# Proteome of laser-microdissected plasma cells near blood vessels in human tonsil carcinoma [1-280 of 2803]

Plasma cells, the antibody-secreting end stage of B cells, were identified by multiplexed immunofluorescence on a formalin-fixed, paraffin-embedded tonsil squamous cell carcinoma section. Cells close to blood vessels were isolated by automated laser microdissection and pooled for dimethyl-labelled mass spectrometry against a bulk-tissue reference.

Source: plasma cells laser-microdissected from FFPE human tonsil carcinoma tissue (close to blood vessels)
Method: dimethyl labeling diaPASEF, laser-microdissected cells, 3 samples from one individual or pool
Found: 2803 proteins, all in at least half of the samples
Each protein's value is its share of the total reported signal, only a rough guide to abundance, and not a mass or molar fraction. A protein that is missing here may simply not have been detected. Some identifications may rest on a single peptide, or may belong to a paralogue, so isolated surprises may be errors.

1. IGKV3D-11/IGKV3-11 (Immunoglobulin kappa variable 3D-11) [A0A0A0MRZ8] | 11000 ppm
2. SRSF3 (Serine/arginine-rich splicing factor 3) [P84103] | 8200 ppm
3. TUBB4B (Tubulin beta-4B chain) [P68371] | 6800 ppm
4. IGLC2/IGLC3 (Immunoglobulin lambda constant 2) [P0DOY2] | 6100 ppm
5. IGLV3-9/IGLV3-21 (Immunoglobulin lambda variable 3-9) [A0A075B6K5] | 5200 ppm
6. IGHA1 (Immunoglobulin heavy constant alpha 1) [P01876] | 4700 ppm
7. TMED9 (Transmembrane emp24 domain-containing protein 9) [Q9BVK6] | 4300 ppm
8. HNRNPD (Heterogeneous nuclear ribonucleoprotein D0) [Q14103] | 4200 ppm
9. NPM1 (Nucleophosmin) [P06748] | 3300 ppm
10. HSP90B1 (Endoplasmin) [P14625] | 3300 ppm
11. ACTB/ACTG1 (Actin, cytoplasmic 1) [P60709] | 3200 ppm
12. RPS6 (Small ribosomal subunit protein eS6) [P62753] | 2900 ppm
13. NDUFS7 (NADH dehydrogenase [ubiquinone] iron-sulfur protein 7, mitochondrial) [O75251] | 2800 ppm
14. CORO1A (Coronin-1A) [P31146] | 2800 ppm
15. IGHV3-15 (Immunoglobulin heavy variable 3-15) [A0A0B4J1V0] | 2800 ppm
16. CALM1/CALM2/CALM3 (Calmodulin-1) [P0DP23] | 2800 ppm
17. TMSB4X (Thymosin beta-4) [P62328] | 2700 ppm
18. IGHV6-1 (Immunoglobulin heavy variable 6-1) [A0A0B4J1U7] | 2700 ppm
19. DDOST (Dolichyl-diphosphooligosaccharide--protein glycosyltransferase 48 kDa subunit) [P39656] | 2700 ppm
20. IGKV3D-20 (Immunoglobulin kappa variable 3D-20) [A0A0C4DH25] | 2700 ppm
21. H3C1/H3C15 (Histone H3.1) [P68431] | 2600 ppm
22. H2AX (Histone H2AX) [P16104] | 2400 ppm
23. MYL12B/MYL12A (Myosin regulatory light chain 12B) [O14950] | 2400 ppm
24. A1BG (Alpha-1B-glycoprotein) [P04217] | 2400 ppm
25. TUBB (Tubulin beta chain) [P07437] | 2400 ppm
26. RPL23A (Large ribosomal subunit protein uL23) [P62750] | 2400 ppm
27. YWHAB (14-3-3 protein beta/alpha) [P31946] | 2300 ppm
28. GSTP1 (Glutathione S-transferase P) [P09211] | 2300 ppm
29. PRDX4 (Peroxiredoxin-4) [Q13162] | 2200 ppm
30. S100A4 (Protein S100-A4) [P26447] | 2200 ppm
31. TMEM109 (Voltage-gated monoatomic cation channel TMEM109) [Q9BVC6] | 2200 ppm
32. PDIA6 (Protein disulfide-isomerase A6) [Q15084] | 2100 ppm
33. PRDX2 (Peroxiredoxin-2) [P32119] | 2000 ppm
34. P4HB (Protein disulfide-isomerase) [P07237] | 2000 ppm
35. RPL29 (Large ribosomal subunit protein eL29) [P47914] | 2000 ppm
36. H1-3 (Histone H1.3) [P16402] | 2000 ppm
37. PRDX1 (Peroxiredoxin-1) [Q06830] | 2000 ppm
38. HLA-C (HLA class I histocompatibility antigen, C alpha chain) [P10321] | 2000 ppm
39. TUBA1A (Tubulin alpha-1A chain) [Q71U36] | 2000 ppm
40. SUMO1P1/SUMO1 (Small ubiquitin-related modifier 5) [G2XKQ0] | 2000 ppm
41. RPS10 (Small ribosomal subunit protein eS10) [P46783] | 1900 ppm
42. MZB1 (Marginal zone B- and B1-cell-specific protein) [Q8WU39] | 1900 ppm
43. IGKC (Immunoglobulin kappa constant) [P01834] | 1800 ppm
44. RER1 (Protein RER1) [O15258] | 1800 ppm
45. HBA1 (Hemoglobin subunit alpha) [P69905] | 1800 ppm
46. RRBP1 (Ribosome-binding protein 1) [Q9P2E9] | 1800 ppm
47. VIM (Vimentin) [P08670] | 1700 ppm
48. HSPA5 (Endoplasmic reticulum chaperone BiP) [P11021] | 1700 ppm
49. RPLP2 (Large ribosomal subunit protein P2) [P05387] | 1700 ppm
50. HBB (Hemoglobin subunit beta) [P68871] | 1700 ppm
51. PPIA (Peptidyl-prolyl cis-trans isomerase A) [P62937] | 1700 ppm
52. TMED10 (Transmembrane emp24 domain-containing protein 10) [P49755] | 1600 ppm
53. DAD1 (Dolichyl-diphosphooligosaccharide--protein glycosyltransferase subunit DAD1) [P61803] | 1600 ppm
54. RPS26 (Small ribosomal subunit protein eS26) [P62854] | 1600 ppm
55. YBX1 (Y-box-binding protein 1) [P67809] | 1600 ppm
56. HLA-A (HLA class I histocompatibility antigen, A alpha chain) [P04439] | 1600 ppm
57. GANAB (Neutral alpha-glucosidase AB) [Q14697] | 1600 ppm
58. REEP5 (Receptor expression-enhancing protein 5) [Q00765] | 1600 ppm
59. BACE2 (Beta-secretase 2) [Q9Y5Z0] | 1500 ppm
60. RNH1 (Ribonuclease inhibitor) [P13489] | 1500 ppm
61. HSPA8 (Heat shock cognate 71 kDa protein) [P11142] | 1500 ppm
62. IGKV1D-33/IGKV1-33 (Immunoglobulin kappa variable 1D-33) [P01593] | 1500 ppm
63. LMAN1 (Protein ERGIC-53) [P49257] | 1500 ppm
64. NCL (Nucleolin) [P19338] | 1500 ppm
65. IGHV3-74 (Immunoglobulin heavy variable 3-74) [A0A0B4J1X5] | 1400 ppm
66. MTCH2 (Mitochondrial carrier homolog 2) [Q9Y6C9] | 1400 ppm
67. RPN2 (Dolichyl-diphosphooligosaccharide--protein glycosyltransferase subunit 2) [P04844] | 1400 ppm
68. RPLP0 (Large ribosomal subunit protein uL10) [P05388] | 1400 ppm
69. HNRNPDL (Heterogeneous nuclear ribonucleoprotein D-like) [O14979] | 1400 ppm
70. PDIA4 (Protein disulfide-isomerase A4) [P13667] | 1400 ppm
71. PSMA1 (Proteasome subunit alpha type-1) [P25786] | 1400 ppm
72. PGK1 (Phosphoglycerate kinase 1) [P00558] | 1400 ppm
73. RPL11 (Large ribosomal subunit protein uL5) [P62913] | 1300 ppm
74. IGHG1 (Immunoglobulin heavy constant gamma 1) [P01857] | 1300 ppm
75. DNPEP (Aspartyl aminopeptidase) [Q9ULA0] | 1300 ppm
76. HSD17B10 (3-hydroxyacyl-CoA dehydrogenase type-2) [Q99714] | 1300 ppm
77. PHGDH (D-3-phosphoglycerate dehydrogenase) [O43175] | 1300 ppm
78. RPS27A (Ubiquitin-ribosomal protein eS31 fusion protein) [P62979] | 1300 ppm
79. COPG1 (Coatomer subunit gamma-1) [Q9Y678] | 1300 ppm
80. IGKV2D-29/IGKV2D-26/IGKV2-29 (Immunoglobulin kappa variable 2D-29) [A0A075B6S2] | 1300 ppm
81. UBE2V2 (Ubiquitin-conjugating enzyme E2 variant 2) [Q15819] | 1300 ppm
82. PSME1 (Proteasome activator complex subunit 1) [Q06323] | 1300 ppm
83. LGALS1 (Galectin-1) [P09382] | 1300 ppm
84. SND1 (Staphylococcal nuclease domain-containing protein 1) [Q7KZF4] | 1300 ppm
85. TXNDC5 (Thioredoxin domain-containing protein 5) [Q8NBS9] | 1300 ppm
86. RAD9A (Cell cycle checkpoint control protein RAD9A) [Q99638] | 1300 ppm, seen in 2 of 3
87. ATP5IF1 (ATPase inhibitor, mitochondrial) [Q9UII2] | 1300 ppm
88. RPS21 (Small ribosomal subunit protein eS21) [P63220] | 1300 ppm
89. ANP32B (Acidic leucine-rich nuclear phosphoprotein 32 family member B) [Q92688] | 1300 ppm
90. ACTG2 (Actin, gamma-enteric smooth muscle) [P63267] | 1300 ppm
91. SEC11C (Signal peptidase complex catalytic subunit SEC11C) [Q9BY50] | 1200 ppm
92. GAPDH (Glyceraldehyde-3-phosphate dehydrogenase) [P04406] | 1200 ppm
93. KRT9 (Keratin, type I cytoskeletal 9) [P35527] | 1200 ppm
94. ATP5F1A (ATP synthase F(1) complex subunit alpha, mitochondrial) [P25705] | 1200 ppm
95. RPS29 (Small ribosomal subunit protein uS14) [P62273] | 1200 ppm
96. SNRPE (Small nuclear ribonucleoprotein E) [P62304] | 1200 ppm
97. RPL24 (Large ribosomal subunit protein eL24) [P83731] | 1200 ppm
98. MYL6 (Myosin light polypeptide 6) [P60660] | 1200 ppm
99. MAGT1 (Dolichyl-diphosphooligosaccharide--protein glycosyltransferase subunit MAGT1) [Q9H0U3] | 1200 ppm, seen in 2 of 3
100. PCBP2 (Poly(rC)-binding protein 2) [Q15366] | 1200 ppm
101. KRT1 (Keratin, type II cytoskeletal 1) [P04264] | 1200 ppm
102. EEF1G (Elongation factor 1-gamma) [P26641] | 1200 ppm
103. RPL13 (Large ribosomal subunit protein eL13) [P26373] | 1200 ppm
104. DDRGK1 (DDRGK domain-containing protein 1) [Q96HY6] | 1200 ppm
105. RPL27A (Large ribosomal subunit protein uL15) [P46776] | 1200 ppm
106. YWHAZ (14-3-3 protein zeta/delta) [P63104] | 1200 ppm
107. U2AF2 (Splicing factor U2AF 65 kDa subunit) [P26368] | 1200 ppm
108. HNRNPK (Heterogeneous nuclear ribonucleoprotein K) [P61978] | 1200 ppm
109. NME2P1/NME2 (Putative nucleoside diphosphate kinase) [O60361] | 1100 ppm
110. CLTA (Clathrin light chain A) [P09496] | 1100 ppm
111. RPL22 (Large ribosomal subunit protein eL22) [P35268] | 1100 ppm
112. IGKV1-17 (Immunoglobulin kappa variable 1-17) [P01599] | 1100 ppm
113. CFL1 (Cofilin-1) [P23528] | 1100 ppm
114. RPL9 (Large ribosomal subunit protein uL6) [P32969] | 1100 ppm
115. RPL31 (Large ribosomal subunit protein eL31) [P62899] | 1100 ppm
116. PSMB1 (Proteasome subunit beta type-1) [P20618] | 1100 ppm
117. F2 (Prothrombin) [P00734] | 1100 ppm
118. IGHM (Immunoglobulin heavy constant mu) [P01871] | 1100 ppm
119. KBTBD3 (Kelch repeat and BTB domain-containing protein 3) [Q8NAB2] | 1100 ppm
120. RASA3 (Ras GTPase-activating protein 3) [Q14644] | 1100 ppm
121. PRDX3 (Thioredoxin-dependent peroxide reductase, mitochondrial) [P30048] | 1100 ppm
122. TNC (Tenascin) [P24821] | 1100 ppm
123. KRT10 (Keratin, type I cytoskeletal 10) [P13645] | 1100 ppm
124. GMPPB (Mannose-1-phosphate guanylyltransferase catalytic subunit beta) [Q9Y5P6] | 1100 ppm
125. EEF2 (Elongation factor 2) [P13639] | 1100 ppm
126. IGLV2-11/IGLV2-8 (Immunoglobulin lambda variable 2-11) [P01706] | 1100 ppm
127. CD74 (HLA class II histocompatibility antigen gamma chain) [P04233] | 1100 ppm
128. ADK (Adenosine kinase) [P55263] | 1100 ppm, seen in 2 of 3
129. GMPPA (Mannose-1-phosphate guanylyltransferase regulatory subunit alpha) [Q96IJ6] | 1100 ppm
130. H4C1 (Histone H4) [P62805] | 1100 ppm
131. RRP9 (U3 small nucleolar RNA-interacting protein 2) [O43818] | 1100 ppm, seen in 2 of 3
132. MTAP (S-methyl-5'-thioadenosine phosphorylase) [Q13126] | 1100 ppm, seen in 2 of 3
133. SSR4 (Translocon-associated protein subunit delta) [P51571] | 1100 ppm
134. MGAT1 (Alpha-1,3-mannosyl-glycoprotein 2-beta-N-acetylglucosaminyltransferase) [P26572] | 1100 ppm
135. SUB1 (Activated RNA polymerase II transcriptional coactivator p15) [P53999] | 1000 ppm
136. CHMP4A (Charged multivesicular body protein 4a) [Q9BY43] | 1000 ppm
137. TMPO (Lamina-associated polypeptide 2, isoforms beta/gamma) [P42167] | 1000 ppm
138. CAPN2 (Calpain-2 catalytic subunit) [P17655] | 1000 ppm
139. HNRNPM (Heterogeneous nuclear ribonucleoprotein M) [P52272] | 1000 ppm
140. IGLV3-10/IGLV3-1 (Immunoglobulin lambda variable 3-10) [A0A075B6K4] | 1000 ppm, seen in 2 of 3
141. LCP1 (Plastin-2) [P13796] | 1000 ppm
142. IFT27 (Intraflagellar transport protein 27 homolog) [Q9BW83] | 1000 ppm
143. ARPC4 (Actin-related protein 2/3 complex subunit 4) [P59998] | 990 ppm
144. FKBP2 (Peptidyl-prolyl cis-trans isomerase FKBP2) [P26885] | 990 ppm
145. APRT (Adenine phosphoribosyltransferase) [P07741] | 990 ppm
146. NAGK (N-acetyl-D-glucosamine kinase) [Q9UJ70] | 990 ppm
147. ALDOA (Fructose-bisphosphate aldolase A) [P04075] | 980 ppm
148. HINT2 (Adenosine 5'-monophosphoramidase HINT2) [Q9BX68] | 980 ppm
149. HSP90AA1 (Heat shock protein HSP 90-alpha) [P07900] | 980 ppm
150. CTBP1 (C-terminal-binding protein 1) [Q13363] | 970 ppm
151. RPS28 (Small ribosomal subunit protein eS28) [P62857] | 970 ppm
152. RPS8 (Small ribosomal subunit protein eS8) [P62241] | 970 ppm
153. ARHGDIA (Rho GDP-dissociation inhibitor 1) [P52565] | 970 ppm
154. PFN1 (Profilin-1) [P07737] | 970 ppm
155. HSP90AB1 (Heat shock protein HSP 90-beta) [P08238] | 960 ppm
156. MEF2A/MEF2C (Myocyte-specific enhancer factor 2A) [Q02078] | 950 ppm
157. HNRNPA2B1 (Heterogeneous nuclear ribonucleoproteins A2/B1) [P22626] | 950 ppm
158. ETHE1 (Persulfide dioxygenase ETHE1, mitochondrial) [O95571] | 940 ppm
159. SNRPF (Small nuclear ribonucleoprotein F) [P62306] | 940 ppm
160. DDX17 (Probable ATP-dependent RNA helicase DDX17) [Q92841] | 940 ppm
161. SOD2 (Superoxide dismutase [Mn], mitochondrial) [P04179] | 940 ppm
162. COL4A2 (Collagen alpha-2(IV) chain) [P08572] | 940 ppm
163. ERP29 (Endoplasmic reticulum resident protein 29) [P30040] | 940 ppm
164. RPL27 (Large ribosomal subunit protein eL27) [P61353] | 940 ppm
165. KRT19 (Keratin, type I cytoskeletal 19) [P08727] | 940 ppm
166. SEPTIN1 (Septin-1) [Q8WYJ6] | 930 ppm
167. KRT5 (Keratin, type II cytoskeletal 5) [P13647] | 930 ppm
168. PGK2 (Phosphoglycerate kinase 2) [P07205] | 930 ppm
169. LAP3 (Cytosol aminopeptidase) [P28838] | 920 ppm
170. PSMD10 (26S proteasome non-ATPase regulatory subunit 10) [O75832] | 920 ppm
171. PSMD14 (26S proteasome non-ATPase regulatory subunit 14) [O00487] | 920 ppm
172. IGHV5-51 (Immunoglobulin heavy variable 5-51) [A0A0C4DH38] | 920 ppm
173. SNRPGP15/SNRPG (Putative small nuclear ribonucleoprotein G-like protein 15) [A8MWD9] | 910 ppm
174. RPS18 (Small ribosomal subunit protein uS13) [P62269] | 910 ppm
175. MYDGF (Myeloid-derived growth factor) [Q969H8] | 910 ppm
176. IGHV3-49 (Immunoglobulin heavy variable 3-49) [A0A0A0MS15] | 910 ppm
177. CYBA (Cytochrome b-245 light chain) [P13498] | 910 ppm
178. COL6A3 (Collagen alpha-3(VI) chain) [P12111] | 900 ppm
179. GLO1 (Lactoylglutathione lyase) [Q04760] | 900 ppm
180. PARP1 (Poly [ADP-ribose] polymerase 1) [P09874] | 900 ppm
181. CIRBP (Cold-inducible RNA-binding protein) [Q14011] | 890 ppm
182. RPS4X (Small ribosomal subunit protein eS4, X isoform) [P62701] | 890 ppm
183. ALB (Albumin) [P02768] | 880 ppm
184. LASP1 (LIM and SH3 domain protein 1) [Q14847] | 880 ppm
185. ACAP1 (Arf-GAP with coiled-coil, ANK repeat and PH domain-containing protein 1) [Q15027] | 880 ppm
186. FN1 (Fibronectin) [P02751] | 880 ppm
187. MSN (Moesin) [P26038] | 880 ppm
188. RPSA (Small ribosomal subunit protein uS2) [P08865] | 870 ppm
189. ACTR2 (Actin-related protein 2) [P61160] | 870 ppm
190. APEH (Acylamino-acid-releasing enzyme) [P13798] | 870 ppm
191. TUFM (Elongation factor Tu, mitochondrial) [P49411] | 860 ppm
192. PKM (Pyruvate kinase PKM) [P14618] | 860 ppm
193. APOL2 (Apolipoprotein L2) [Q9BQE5] | 860 ppm
194. PREB (Guanine nucleotide-exchange factor SEC12) [Q9HCU5] | 860 ppm
195. ATP5MF (ATP synthase F(0) complex subunit f, mitochondrial) [P56134] | 850 ppm
196. DERL1 (Derlin-1) [Q9BUN8] | 850 ppm
197. G3BP1 (Ras GTPase-activating protein-binding protein 1) [Q13283] | 850 ppm
198. HNRNPR (Heterogeneous nuclear ribonucleoprotein R) [O43390] | 850 ppm
199. YWHAE (14-3-3 protein epsilon) [P62258] | 850 ppm
200. ATP5F1B (ATP synthase F(1) complex subunit beta, mitochondrial) [P06576] | 850 ppm
201. RPS19 (Small ribosomal subunit protein eS19) [P39019] | 840 ppm
202. IGLV1-47 (Immunoglobulin lambda variable 1-47) [P01700] | 840 ppm, seen in 2 of 3
203. FGB (Fibrinogen beta chain) [P02675] | 840 ppm
204. RPL7A (Large ribosomal subunit protein eL8) [P62424] | 840 ppm
205. VCP (Transitional endoplasmic reticulum ATPase) [P55072] | 840 ppm
206. PEF1 (Peflin) [Q9UBV8] | 840 ppm
207. NME1 (Nucleoside diphosphate kinase A) [P15531] | 830 ppm
208. COL1A2 (Collagen alpha-2(I) chain) [P08123] | 830 ppm
209. TAGLN2 (Transgelin-2) [P37802] | 830 ppm
210. RPS11 (Small ribosomal subunit protein uS17) [P62280] | 820 ppm
211. ISG20 (Interferon-stimulated gene 20 kDa protein) [Q96AZ6] | 820 ppm
212. TMT1A (Thiol S-methyltransferase TMT1A) [Q9H8H3] | 820 ppm
213. ACADM (Medium-chain specific acyl-CoA dehydrogenase, mitochondrial) [P11310] | 820 ppm
214. RBMX (RNA-binding motif protein, X chromosome) [P38159] | 820 ppm
215. SDHA (Succinate dehydrogenase [ubiquinone] flavoprotein subunit, mitochondrial) [P31040] | 820 ppm
216. HNRNPA1 (Heterogeneous nuclear ribonucleoprotein A1) [P09651] | 820 ppm
217. PDIA3 (Protein disulfide-isomerase A3) [P30101] | 820 ppm
218. DCD (Dermcidin) [P81605] | 810 ppm
219. IGKV1-5 (Immunoglobulin kappa variable 1-5) [P01602] | 810 ppm
220. FABP5 (Fatty acid-binding protein 5) [Q01469] | 810 ppm
221. PABPC1 (Polyadenylate-binding protein 1) [P11940] | 810 ppm
222. PSMA4 (Proteasome subunit alpha type-4) [P25789] | 810 ppm
223. PICALM (Phosphatidylinositol-binding clathrin assembly protein) [Q13492] | 810 ppm
224. MDH1 (Malate dehydrogenase, cytoplasmic) [P40925] | 800 ppm
225. ENO1 (Alpha-enolase) [P06733] | 790 ppm
226. PPA1 (Inorganic pyrophosphatase) [Q15181] | 780 ppm
227. H2BC12 (Histone H2B type 1-K) [O60814] | 780 ppm
228. TBCA (Tubulin-specific chaperone A) [O75347] | 780 ppm
229. FUS (RNA-binding protein FUS) [P35637] | 780 ppm
230. HVCN1 (Voltage-gated hydrogen channel 1) [Q96D96] | 770 ppm
231. EIF3G (Eukaryotic translation initiation factor 3 subunit G) [O75821] | 770 ppm
232. ATP5ME (ATP synthase F(0) complex subunit e, mitochondrial) [P56385] | 760 ppm
233. YKT6 (Synaptobrevin homolog YKT6) [O15498] | 760 ppm
234. CANX (Calnexin) [P27824] | 760 ppm
235. PTGES3 (Prostaglandin E synthase 3) [Q15185] | 760 ppm
236. PDHA1 (Pyruvate dehydrogenase E1 component subunit alpha, somatic form, mitochondrial) [P08559] | 760 ppm
237. PEBP1 (Phosphatidylethanolamine-binding protein 1) [P30086] | 760 ppm
238. TMEM33 (Transmembrane protein 33) [P57088] | 750 ppm
239. RPS3 (Small ribosomal subunit protein uS3) [P23396] | 750 ppm
240. ECH1 (Delta(3,5)-Delta(2,4)-dienoyl-CoA isomerase, mitochondrial) [Q13011] | 750 ppm
241. CS (Citrate synthase, mitochondrial) [O75390] | 750 ppm
242. PRKCSH (Glucosidase 2 subunit beta) [P14314] | 750 ppm
243. CKAP4 (Cytoskeleton-associated protein 4) [Q07065] | 750 ppm
244. EHD4 (EH domain-containing protein 4) [Q9H223] | 750 ppm
245. ANXA2 (Annexin A2) [P07355] | 750 ppm
246. JCHAIN (Immunoglobulin J chain) [P01591] | 740 ppm
247. TRA2B (Transformer-2 protein homolog beta) [P62995] | 740 ppm
248. EEF1D (Elongation factor 1-delta) [P29692] | 740 ppm
249. IGLL1 (Immunoglobulin lambda-like polypeptide 1) [P15814] | 740 ppm
250. UBE2J1 (Ubiquitin-conjugating enzyme E2 J1) [Q9Y385] | 740 ppm
251. COL1A1 (Collagen alpha-1(I) chain) [P02452] | 740 ppm
252. CNPY2 (Protein canopy homolog 2) [Q9Y2B0] | 740 ppm
253. HNRNPF (Heterogeneous nuclear ribonucleoprotein F) [P52597] | 740 ppm
254. SERPINA1 (Alpha-1-antitrypsin) [P01009] | 740 ppm
255. CAPZB (F-actin-capping protein subunit beta) [P47756] | 730 ppm
256. NARS1 (Asparagine--tRNA ligase, cytoplasmic) [O43776] | 730 ppm
257. BGN (Biglycan) [P21810] | 730 ppm
258. ACTN4 (Alpha-actinin-4) [O43707] | 730 ppm
259. UAP1 (UDP-N-acetylhexosamine pyrophosphorylase) [Q16222] | 730 ppm
260. PTBP1 (Polypyrimidine tract-binding protein 1) [P26599] | 730 ppm
261. RBM8A (RNA-binding protein 8A) [Q9Y5S9] | 730 ppm
262. RPL3 (Large ribosomal subunit protein uL3) [P39023] | 720 ppm
263. SSR1 (Translocon-associated protein subunit alpha) [P43307] | 720 ppm
264. LMAN2 (Vesicular integral-membrane protein VIP36) [Q12907] | 720 ppm
265. HSPBP1 (Hsp70-binding protein 1) [Q9NZL4] | 720 ppm
266. RANBP1 (Ran-specific GTPase-activating protein) [P43487] | 720 ppm
267. CSTB (Cystatin-B) [P04080] | 720 ppm
268. HPX (Hemopexin) [P02790] | 720 ppm
269. CBR1 (Carbonyl reductase [NADPH] 1) [P16152] | 720 ppm
270. HYOU1 (Hypoxia up-regulated protein 1) [Q9Y4L1] | 710 ppm
271. EIF3B (Eukaryotic translation initiation factor 3 subunit B) [P55884] | 710 ppm
272. RPS12 (Small ribosomal subunit protein eS12) [P25398] | 710 ppm, seen in 2 of 3
273. EIF4H (Eukaryotic translation initiation factor 4H) [Q15056] | 710 ppm
274. SYNCRIP (Heterogeneous nuclear ribonucleoprotein Q) [O60506] | 710 ppm
275. AKR1A1 (Aldo-keto reductase family 1 member A1) [P14550] | 710 ppm
276. LMNA (Prelamin-A/C) [P02545] | 710 ppm
277. PHB1 (Prohibitin 1) [P35232] | 700 ppm
278. PFKFB2 (6-phosphofructo-2-kinase/fructose-2,6-bisphosphatase 2) [O60825] | 700 ppm
279. PCNA (Proliferating cell nuclear antigen) [P12004] | 700 ppm
280. ST13 (Hsc70-interacting protein) [P50502] | 690 ppm

Immunoglobulin light and heavy chains (kappa, lambda, IgA) lead the list, matching the antibody factory role of plasma cells. The endoplasmic reticulum folding and glycosylation machinery is prominent: endoplasmin, BiP, several protein disulfide-isomerases, DDOST, peroxiredoxin-4 and the plasma-cell chaperone MZB1. Hemoglobin likely reflects blood near the vessels. The three replicates are technical repeats from one patient's tissue.